Title: PG 38:1

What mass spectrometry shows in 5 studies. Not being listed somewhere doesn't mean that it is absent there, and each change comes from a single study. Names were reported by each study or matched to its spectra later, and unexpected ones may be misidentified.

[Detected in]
* BT-549 cells (Homo sapiens)	1 study
* RCC4 cells (Homo sapiens)	1 study
* feces (Mus musculus)	1 study
* RAW264.7 cells (Mus musculus)	1 study
* Neuro2A cells (Mus musculus)	1 study

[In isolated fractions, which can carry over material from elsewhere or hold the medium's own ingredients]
* RAW264.7 cells, dense microsomes (Mus musculus)	1 study
* RAW264.7 cells, mitochondria (Mus musculus)	1 study
* RAW264.7 cells, nucleus (Mus musculus)	1 study
* RAW264.7 cells, plasma membrane (Mus musculus)	1 study

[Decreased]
* ACSL1 siRNA vs non-targeting siRNA, both with vehicle [human BT-549 breast cancer cells]: 1.6x (n=3)